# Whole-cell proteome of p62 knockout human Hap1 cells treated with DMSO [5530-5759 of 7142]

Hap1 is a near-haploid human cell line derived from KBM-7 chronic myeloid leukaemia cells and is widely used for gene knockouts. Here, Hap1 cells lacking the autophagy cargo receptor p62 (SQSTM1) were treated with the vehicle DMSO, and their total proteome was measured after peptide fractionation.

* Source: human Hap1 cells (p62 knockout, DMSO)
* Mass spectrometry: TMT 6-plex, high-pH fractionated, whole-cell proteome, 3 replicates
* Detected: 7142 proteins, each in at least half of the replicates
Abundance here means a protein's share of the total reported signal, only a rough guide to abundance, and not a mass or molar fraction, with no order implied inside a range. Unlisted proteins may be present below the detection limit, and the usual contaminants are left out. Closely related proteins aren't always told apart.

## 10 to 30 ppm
* Abl interactor 2 (ABI2) [Q9NYB9]
* Isobutyryl-CoA dehydrogenase, mitochondrial (ACAD8) [Q9UKU7]
* Beta-centractin (ACTR1B) [P42025]
* Adenylate cyclase type 3 (ADCY3) [O60266]
* 2-aminoethanethiol dioxygenase (ADO) [Q96SZ5]
* Protein argonaute-1 (AGO1/AGO3) [Q9UL18]
* Type-1 angiotensin II receptor-associated protein (AGTRAP) [Q6RW13]
* Adenosylhomocysteinase 3 (AHCYL2) [Q96HN2]
* A-kinase anchor protein 5 (AKAP5) [P24588]
* CD166 antigen (ALCAM) [Q13740]
* Nuclear protein AMMECR1 (AMMECR1) [Q9Y4X0]
* ADP-ribosylation factor-related protein 1 (ARFRP1) [Q13795]
* Rho guanine nucleotide exchange factor 6 (ARHGEF6) [Q15052]
* LisH domain-containing protein ARMC9 (ARMC9) [Q7Z3E5]
* Arylsulfatase K (ARSK) [Q6UWY0]
* Phospholipid-transporting ATPase IH (ATP11A) [P98196]
* Phospholipid-transporting ATPase IF (ATP11B) [Q9Y2G3]
* Bcl-2 homologous antagonist/killer (BAK1) [Q16611]
* Protein BANP (BANP) [Q8N9N5]
* Bridge-like lipid transfer protein family member 3B (BLTP3B) [A0JNW5]
* BCL2/adenovirus E1B 19 kDa protein-interacting protein 2 (BNIP2) [Q12982]
* BLOC-1-related complex subunit 5 (BORCS5) [Q969J3]
* Breast cancer type 1 susceptibility protein (BRCA1) [P38398]
* Protein C3orf33 (C3orf33) [Q6P1S2]
* Cyclin-D1-binding protein 1 (CCNDBP1) [O95273]
* Cyclin-L1 (CCNL1) [Q9UK58]
* Histone H3-like centromeric protein A (CENPA) [P49450]
* Small ribosomal subunit protein mS37 (CHCHD1) [Q96BP2]
* Coiled-coil-helix-coiled-coil-helix domain-containing protein 5 (CHCHD5) [Q9BSY4]
* Charged multivesicular body protein 6 (CHMP6) [Q96FZ7]
* N-chimaerin (CHN1) [P15882]
* Neuronal acetylcholine receptor subunit alpha-5 (CHRNA5) [P30532]
* Bis(monoacylglycero)phosphate synthase CLN5 (CLN5) [O75503]
* Protein canopy homolog 4 (CNPY4) [Q8N129]
* Cytochrome c oxidase assembly factor 1 homolog (COA1) [Q9GZY4]
* Catechol O-methyltransferase domain-containing protein 1 (COMTD1) [Q86VU5]
* Ubiquinone biosynthesis protein COQ9, mitochondrial (COQ9) [O75208]
* Cytochrome c oxidase copper chaperone (COX17) [Q14061]
* Cytochrome c oxidase subunit 7B, mitochondrial (COX7B) [P24311]
* DNA-directed RNA polymerase III subunit RPC9 (CRCP) [O75575]
* m7GpppN-mRNA hydrolase (DCP2) [Q8IU60]
* DET1- and DDB1-associated protein 1 (DDA1) [Q9BW61]
* Probable ATP-dependent RNA helicase DDX28 (DDX28) [Q9NUL7]
* Sphingolipid delta(4)-desaturase DES1 (DEGS1) [O15121]
* Derlin-2 (DERL2) [Q9GZP9]
* Polyprenol dehydrogenase (DHRSX) [Q8N5I4]
* Dolichyldiphosphatase 1 (DOLPP1) [Q86YN1]
* 2-(3-amino-3-carboxypropyl)histidine synthase subunit 1 (DPH1) [Q9BZG8]
* Inactive dipeptidyl peptidase 10 (DPP10) [Q8N608]
* Protein C-mannosyl-transferase DPY19L3 (DPY19L3) [Q6ZPD9]
* Ribonuclease 3 (DROSHA) [Q9NRR4]
* Dual specificity protein phosphatase 23 (DUSP23) [Q9BVJ7]
* Protein EFR3 homolog B (EFR3B) [Q9Y2G0]
* Eukaryotic translation initiation factor 4E-binding protein 2 (EIF4EBP2) [Q13542]
* EARP and GARP complex-interacting protein 1 (EIPR1) [Q53HC9]
* ETS domain-containing protein Elk-1 (ELK1) [P19419]
* Ectonucleotide pyrophosphatase/phosphodiesterase family member 1 (ENPP1) [P22413]
* Epsin-2 (EPN2) [O95208]
* Exosome complex component RRP46 (EXOSC5) [Q9NQT4]
* Exostosin-like 2 (EXTL2) [Q9UBQ6]
* Protein FAM133B (FAM133B) [Q5BKY9]
* Protein FAM193A (FAM193A) [P78312]
* FAST kinase domain-containing protein 2, mitochondrial (FASTKD2) [Q9NYY8]
* Probable fibrosin-1 (FBRS) [Q9HAH7]
* F-box/LRR-repeat protein 18 (FBXL18) [Q96ME1]
* F-box only protein 4 (FBXO4) [Q9UKT5]
* FHF complex subunit HOOK interacting protein 2A (FHIP2A) [Q5W0V3]
* Ribitol-5-phosphate transferase FKTN (FKTN) [O75072]
* Forkhead box protein D3 (FOXD3) [Q9UJU5]
* Glutamyl-tRNA(Gln) amidotransferase subunit C, mitochondrial (GATC) [O43716]
* Gem-associated protein 2 (GEMIN2) [O14893]
* Glutamate dehydrogenase 2, mitochondrial (GLUD2) [P49448]
* Mannose-1-phosphate guanylyltransferase regulatory subunit alpha (GMPPA) [Q96IJ6]
* Golgi reassembly-stacking protein 1 (GORASP1) [Q9BQQ3]
* G patch domain-containing protein 1 (GPATCH1) [Q9BRR8]
* General transcription factor IIH subunit 2-like protein (GTF2H2C/GTF2H2) [Q6P1K8]
* Glycophorin-C (GYPC/CNTNAP2) [P04921]
* HEAT repeat-containing protein 6 (HEATR6) [Q6AI08]
* E3 ubiquitin-protein ligase HECTD3 (HECTD3) [Q5T447]
* HIG1 domain family member 2A, mitochondrial (HIGD2A) [Q9BW72]
* Homer protein homolog 1 (HOMER1) [Q86YM7]
* Homeobox protein Hox-B4 (HOXB4) [P17483]
* BLOC-2 complex member HPS3 (HPS3) [Q969F9]
* GTPase HRas (HRAS) [P01112]
* Checkpoint protein HUS1 (HUS1) [O60921]
* Interferon-related developmental regulator 2 (IFRD2) [Q12894]
* Intraflagellar transport protein 52 homolog (IFT52) [Q9Y366]
* Chromatin-remodeling ATPase INO80 (INO80) [Q9ULG1]
* Integrator complex subunit 5 (INTS5) [Q6P9B9]
* Integrin alpha-3 (ITGA3) [P26006]
* Integral membrane protein 2C (ITM2C) [Q9NQX7]
* Lysine-specific demethylase 3A (KDM3A) [Q9Y4C1]
* Kinesin-like protein KIF13A (KIF13A) [Q9H1H9]
* Kinesin-associated protein 3 (KIFAP3) [Q92845]
* Kelch-like protein 13 (KLHL13) [Q9P2N7]
* Laminin subunit beta-2 (LAMB2) [P55268]
* Leukocyte receptor cluster member 1 (LENG1) [Q96BZ8]
* Protein lin-7 homolog A (LIN7A) [O14910]
* Protein lin-9 homolog (LIN9) [Q5TKA1]
* Leucine-rich repeat and immunoglobulin-like domain-containing nogo receptor-interacting protein 1 (LINGO1) [Q96FE5]
* U6 snRNA-associated Sm-like protein LSm8 (LSM8) [O95777]
* Mitogen-activated protein kinase 12 (MAPK12) [P53778]
* MARVEL domain-containing protein 1 (MARVELD1) [Q9BSK0]
* Calcium uniporter regulatory subunit MCUb, mitochondrial (MCUB) [Q9NWR8]
* Enoyl-[acyl-carrier-protein] reductase, mitochondrial (MECR) [Q9BV79]
* E3 ubiquitin-protein ligase MIB1 (MIB1) [Q86YT6]
* Ubiquitin carboxyl-terminal hydrolase MINDY-2 (MINDY2) [Q8NBR6]
* Malonyl-CoA decarboxylase, mitochondrial (MLYCD) [O95822]
* Mitochondrial pyruvate carrier 1 (MPC1) [Q9Y5U8]
* Melanoregulin (MREG) [Q8N565]
* Large ribosomal subunit protein uL23m (MRPL23) [Q16540]
* Large ribosomal subunit protein mL51 (MRPL51) [Q4U2R6]
* 5-taurinomethyluridine-[tRNA] synthase subunit MTO1, mitochondrial (MTO1) [Q9Y2Z2]
* Metaxin-2 (MTX2) [O75431]
* Mitotic-spindle organizing protein 1 (MZT1) [Q08AG7]
* Nuclear transcription factor Y subunit alpha (NFYA) [P23511]
* Nuclear transcription factor Y subunit beta (NFYB) [P25208]
* Homeobox protein Nkx-2.1 (NKX2-1) [P43699]
* Nucleolar protein 12 (NOL12) [Q9UGY1]
* RNA-binding protein Nova-2 (NOVA2) [Q9UNW9]
* Oligophrenin-1 (OPHN1) [O60890]
* Oxidation resistance protein 1 (OXR1) [Q8N573]
* PPP2R1A-PPP2R2A-interacting phosphatase regulator 1 (PABIR1) [Q96E09]
* Paladin (PALD1) [Q9ULE6]
* Pantothenate kinase 1 (PANK1) [Q8TE04]
* Polycomb group RING finger protein 2 (PCGF2) [P35227]
* mRNA (2'-O-methyladenosine-N(6)-)-methyltransferase (PCIF1) [Q9H4Z3]
* Podoplanin (PDPN) [Q86YL7]
* Peflin (PEF1) [Q9UBV8]
* Phosphatase and actin regulator 2 (PHACTR2) [O75167]
* Phosphatidylinositol N-acetylglucosaminyltransferase subunit Q (PIGQ) [Q9BRB3]
* Type 2 phosphatidylinositol 4,5-bisphosphate 4-phosphatase (PIP4P2) [Q8N4L2]
* Phosphatidylserine decarboxylase proenzyme, mitochondrial (PISD) [Q9UG56]
* Homeobox protein PKNOX1 (PKNOX1) [P55347]
* Pleckstrin homology domain-containing family H member 3 (PLEKHH3) [Q7Z736]
* Perilipin-2 (PLIN2) [Q99541]
* Mismatch repair endonuclease PMS2 (PMS2) [P54278]
* Probable thioesterase PNKD (PNKD) [Q8N490]
* Paraneoplastic antigen-like protein 8A (PNMA8A) [Q86V59]
* DNA-directed RNA polymerase III subunit RPC8 (POLR3H) [Q9Y535]
* Protein O-mannosyl-transferase 1 (POMT1) [Q9Y6A1]
* Protein phosphatase 1 regulatory subunit 3D (PPP1R3D) [O95685]
* Neurabin-1 (PPP1R9A) [Q9ULJ8]
* Serine/threonine-protein phosphatase 2A 56 kDa regulatory subunit alpha isoform (PPP2R5A) [Q15172]
* Serine/threonine-protein phosphatase 4 regulatory subunit 3B (PPP4R3B) [Q5MIZ7]
* Protein kinase C alpha type (PRKCA) [P17252]
* 6-pyruvoyl tetrahydrobiopterin synthase (PTS) [Q03393]
* tRNA pseudouridine synthase Pus10 (PUS10) [Q3MIT2]
* Pyrroline-5-carboxylate reductase 3 (PYCR3) [Q53H96]
* Ras-related C3 botulinum toxin substrate 3 (RAC3) [P60763]
* Retinoic acid-induced protein 1 (RAI1) [Q7Z5J4]
* RNA guanine-N7 methyltransferase activating subunit (RAMAC/RAMACL) [Q9BTL3]
* Ras GTPase-activating protein 3 (RASA3) [Q14644]
* RB-associated KRAB zinc finger protein (RBAK) [Q9NYW8]
* RCC1 domain-containing protein 1 (RCCD1) [A6NED2]
* Receptor expression-enhancing protein 1 (REEP1) [Q9H902]
* RILP-like protein 1 (RILPL1) [Q5EBL4]
* RAD50-interacting protein 1 (RINT1) [Q6NUQ1]
* Serine/threonine-protein kinase RIO1 (RIOK1) [Q9BRS2]
* Ribosomal oxygenase 1 (RIOX1) [Q9H6W3]
* Ribonuclease H2 subunit C (RNASEH2C) [Q8TDP1]
* E3 ubiquitin-protein ligase RNF34 (RNF34) [Q969K3]
* Ribonuclease P protein subunit p21 (RPP21) [Q9H633]
* Serine/Arginine-related protein 53 (RSRC1) [Q96IZ7]
* Sal-like protein 3 (SALL3) [Q9BXA9]
* Sodium channel and clathrin linker 1 (SCLT1) [Q96NL6]
* Succinate dehydrogenase assembly factor 3, mitochondrial (SDHAF3) [Q9NRP4]
* Selenocysteine insertion sequence-binding protein 2 (SECISBP2) [Q96T21]
* Selenide, water dikinase 2 (SEPHS2) [Q99611]
* Septin-5 (SEPTIN5) [Q99719]
* Sigma non-opioid intracellular receptor 1 (SIGMAR1) [Q99720]
* Homeobox protein SIX3 (SIX3) [O95343]
* Solute carrier family 12 member 9 (SLC12A9) [Q9BXP2]
* MFS-type transporter SLC18B1 (SLC18B1) [Q6NT16]
* Mitochondrial basic amino acids transporter (SLC25A29) [Q8N8R3]
* Solute carrier family 25 member 36 (SLC25A36) [Q96CQ1]
* Long-chain fatty acid transport protein 3 (SLC27A3) [Q5K4L6]
* CMP-sialic acid transporter (SLC35A1) [P78382]
* Large neutral amino acids transporter small subunit 3 (SLC43A1) [O75387]
* Sodium/hydrogen exchanger 7 (SLC9A7) [Q96T83]
* SWI/SNF-related matrix-associated actin-dependent regulator of chromatin subfamily A-like protein 1 (SMARCAL1) [Q9NZC9]
* Small integral membrane protein 8 (SMIM8) [Q96KF7]
* Protein smoothened (SMO) [Q99835]
* Sphingomyelin phosphodiesterase 2 (SMPD2) [O60906]
* Sorting nexin-13 (SNX13) [Q9Y5W8]
* Serine/arginine-rich splicing factor 12 (SRSF12) [Q8WXF0]
* CMP-N-acetylneuraminate-beta-galactosamide-alpha-2,3-sialyltransferase 2 (ST3GAL2) [Q16842]
* Transcription initiation factor TFIID subunit 3 (TAF3) [Q5VWG9]
* Serine/threonine-protein kinase TAO3 (TAOK3) [Q9H2K8]
* Transcription elongation factor A N-terminal and central domain-containing protein 2 (TCEANC2) [Q96MN5]
* Homeobox protein TGIF2 (TGIF2) [Q9GZN2]
* TLC domain-containing protein 4 (TLCD4) [Q96MV1]
* TLE family member 5 (TLE5) [Q08117]
* TM2 domain-containing protein 3 (TM2D3) [Q9BRN9]
* Protein kish-A (TMEM167A) [Q8TBQ9]
* Protein O-mannosyl-transferase TMEM260 (TMEM260) [Q9NX78]
* Novel acetylcholine receptor chaperone (TMEM35A) [Q53FP2]
* Transmembrane protein 39A (TMEM39A) [Q9NV64]
* Transmembrane protein 41B (TMEM41B) [Q5BJD5]
* Tripartite motif-containing protein 3 (TRIM3) [O75382]
* Tuberin (TSC2) [P49815]
* Tetraspanin-14 (TSPAN14) [Q8NG11]
* 18S rRNA aminocarboxypropyltransferase (TSR3) [Q9UJK0]
* Tetratricopeptide repeat protein 38 (TTC38) [Q5R3I4]
* Transcription termination factor 1 (TTF1) [Q15361]
* Protein tweety homolog 3 (TTYH3) [Q9C0H2]
* Dolichyl-diphosphooligosaccharide--protein glycosyltransferase subunit TUSC3 (TUSC3) [Q13454]
* Speckle targeted PIP5K1A-regulated poly(A) polymerase (TUT1) [Q9H6E5]
* Ubiquitin-conjugating enzyme E2 variant 2 (UBE2V2) [Q15819]
* UL16-binding protein 3 (ULBP3) [Q9BZM4]
* Uronyl 2-sulfotransferase (UST) [Q9Y2C2]
* WD repeat-containing protein 47 (WDR47) [O94967]
* GATOR2 complex protein WDR59 (WDR59) [Q6PJI9]
* ATPase WRNIP1 (WRNIP1) [Q96S55]
* Xaa-Pro aminopeptidase 3 (XPNPEP3) [Q9NQH7]
* Zinc finger and BTB domain-containing protein 14 (ZBTB14) [O43829]
* Zinc finger and BTB domain-containing protein 9 (ZBTB9) [Q96C00]
* Zinc finger CCHC domain-containing protein 10 (ZCCHC10) [Q8TBK6]
* Zinc finger CCHC-type and RNA-binding motif-containing protein 1 (ZCRB1) [Q8TBF4]
* Zinc finger X-chromosomal protein (ZFX) [P17010]
* Abscission/NoCut checkpoint regulator (ZFYVE19) [Q96K21]
* Zinc finger protein 121 (ZNF121) [P58317]
* Zinc finger protein 414 (ZNF414) [Q96IQ9]
* Zinc finger protein 48 (ZNF48) [Q96MX3]
* Zinc finger protein 507 (ZNF507) [Q8TCN5]
* Zinc finger protein 696 (ZNF696) [Q9H7X3]
* Zinc finger protein 732 (ZNF732/ZNF679/ZNF722) [B4DXR9]
* Zinc finger protein 738 (ZNF738) [Q8NE65]
* Zinc finger protein 771 (ZNF771) [Q7L3S4]
* E3 ubiquitin-protein ligase ZNRF2 (ZNRF2) [Q8NHG8]